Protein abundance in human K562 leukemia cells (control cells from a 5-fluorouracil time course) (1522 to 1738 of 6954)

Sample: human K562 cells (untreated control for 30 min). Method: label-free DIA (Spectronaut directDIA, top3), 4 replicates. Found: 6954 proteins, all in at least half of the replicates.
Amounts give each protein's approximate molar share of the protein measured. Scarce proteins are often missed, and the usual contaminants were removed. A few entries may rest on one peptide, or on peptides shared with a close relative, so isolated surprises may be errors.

ACOT7: 91 ppm; KDM3B: 91 ppm; ACYP1: 91 ppm; ERLIN2: 90 ppm; MRPS2: 90 ppm; HUWE1: 90 ppm; THAP12: 90 ppm; NAPRT: 90 ppm; UBQLN4: 90 ppm; NFU1: 90 ppm; PTPN1: 90 ppm; NDUFB5: 90 ppm; NTMT1: 90 ppm; SAP30BP: 89 ppm; ATP6V1C1: 89 ppm; STUB1: 89 ppm; NOP16: 89 ppm; ZC3HAV1: 89 ppm; CDKAL1: 89 ppm.
APIP: 89 ppm; IFI35: 89 ppm; PQBP1: 89 ppm; SPTA1: 89 ppm; SUPT5H: 89 ppm; HEMGN: 89 ppm; TUBG1: 88 ppm; RABL6: 88 ppm; SLC16A1: 88 ppm; HGH1: 88 ppm; RPL36AL: 88 ppm; NDUFB4: 88 ppm; TRAPPC5: 88 ppm; NAA25: 88 ppm; TBCE: 88 ppm; TK1: 88 ppm; JAK2: 88 ppm; POLR2E: 87 ppm; TFG: 87 ppm.
EMC2: 87 ppm; DHCR7: 87 ppm; EXOSC6: 87 ppm; MACROD1: 87 ppm; DNAJC11: 87 ppm; MMUT: 87 ppm; AK6: 87 ppm; TTC27: 86 ppm; PPIE: 86 ppm; OGDH: 86 ppm; PPME1: 86 ppm; SMCHD1: 86 ppm; LUC7L: 86 ppm; UBR4: 86 ppm; WDHD1: 86 ppm; MCCC2: 86 ppm; DFFA: 86 ppm; ILKAP: 86 ppm; ARL3: 86 ppm.
CEBPZ: 85 ppm; RNMT: 85 ppm; DDX50: 85 ppm; CDV3: 85 ppm; PDXK: 85 ppm; IDE: 85 ppm; DPP7: 85 ppm; SUPV3L1: 85 ppm; MTOR: 85 ppm; GLMN: 85 ppm; MED1: 85 ppm; AACS: 85 ppm; PIP4K2A: 85 ppm; ARHGDIA: 85 ppm; DCUN1D5: 85 ppm; PWP2: 85 ppm; MFAP1: 85 ppm; PSPH: 85 ppm; MAGEC1: 84 ppm.
TMCO1: 84 ppm; LYAR: 84 ppm; UMPS: 84 ppm; TMED4: 84 ppm; AP3D1: 84 ppm; CYP51A1: 84 ppm; ADSS2: 84 ppm; LIG1: 84 ppm; PRP4K: 84 ppm; GCLM: 84 ppm; SACM1L: 84 ppm; CSTF3: 84 ppm; HAUS4: 83 ppm; COX20: 83 ppm; MRPS26: 83 ppm; CUL3: 83 ppm; HMOX2: 83 ppm; NOMO3/NOMO2: 83 ppm; NDUFA10: 83 ppm.
ARL8B: 83 ppm; BST2: 83 ppm; NCSTN: 83 ppm; PREB: 83 ppm; SCFD1: 82 ppm; MSI2: 82 ppm; CZIB: 82 ppm; RBM12B: 82 ppm; STAU1: 82 ppm; ME1: 82 ppm; NUBP2: 82 ppm; TRIP6: 82 ppm; ATP6V1E1: 82 ppm; RPIA: 82 ppm; COL18A1: 82 ppm; CAPZA2: 82 ppm; UBE2E1: 82 ppm; DYNC1LI2: 82 ppm; AFG2A: 82 ppm.
DRG2: 82 ppm; PREP: 82 ppm; MRPS35: 81 ppm; IGF2R: 81 ppm; WDR43: 81 ppm; OTUD6B: 81 ppm; RAB6A: 81 ppm; PNPO: 81 ppm; NUCB2: 81 ppm; TXNIP: 81 ppm; TMEM70: 81 ppm; UTP18: 81 ppm; KIAA1614: 81 ppm; VPS4B: 81 ppm; OXCT1: 81 ppm; EIF2A: 81 ppm; COX15: 81 ppm; RPS27A: 81 ppm; PIN4: 81 ppm.
MTHFR: 80 ppm; PMPCA: 80 ppm; TOR1AIP1: 80 ppm; NDUFB3: 80 ppm; SORD: 80 ppm; NDUFB9: 80 ppm; DHPS: 80 ppm; ATP13A1: 80 ppm; C11orf54: 80 ppm; NBAS: 80 ppm; IST1: 80 ppm; PBDC1: 80 ppm; POLDIP2: 80 ppm; FAM50A: 80 ppm; ADD2: 80 ppm; ADSL: 80 ppm; EXOSC9: 80 ppm; PRRC2C: 80 ppm; LRRC40: 79 ppm.
NUP37: 79 ppm; TGFB1: 79 ppm; HORMAD1: 79 ppm; CUL2: 79 ppm; NQO2: 79 ppm; RAB27A: 79 ppm; XPNPEP1: 79 ppm; TMEM109: 79 ppm; PSMB5: 79 ppm; IMP3: 79 ppm; DPP3: 79 ppm; POLR2B: 79 ppm; CARHSP1: 79 ppm; PLRG1: 79 ppm; SPAG9: 79 ppm; NPLOC4: 79 ppm; RBBP7: 78 ppm; FAM98A: 78 ppm; BAG1: 78 ppm.
NDUFA2: 78 ppm; CUL4B: 78 ppm; TMT1A: 78 ppm; SMC1A: 78 ppm; APOBEC3B: 78 ppm; MAP3K20: 78 ppm; GM2A: 78 ppm; ARMC1: 78 ppm; POFUT1: 78 ppm; CDK6: 78 ppm; UBTF: 78 ppm; NUP35: 78 ppm; CD2BP2: 78 ppm; PLAA: 78 ppm; ARID3A: 78 ppm; DCTN3: 78 ppm; TWF2: 78 ppm; MAGEA1: 78 ppm; RHEB: 77 ppm.
PPP2R5C: 77 ppm; GNB1L: 77 ppm; NIP7: 77 ppm; IWS1: 77 ppm; APOO: 77 ppm; ATP1B3: 77 ppm; NUP85: 77 ppm; AUP1: 77 ppm; KDM1A: 77 ppm; BCL7C: 77 ppm; RAP1GDS1: 77 ppm; CPNE1: 76 ppm; CSTF2: 76 ppm; ATP6AP1: 76 ppm; CTTN: 76 ppm; STXBP2: 76 ppm; YBX3: 76 ppm; SDHAF3: 76 ppm; MRPL24: 76 ppm.
ADI1: 76 ppm; NDUFA13: 76 ppm; NKRF: 76 ppm; NSFL1C: 76 ppm; NUP98: 76 ppm; LAMTOR1: 76 ppm; PPP2R1B: 76 ppm; KLC1: 76 ppm.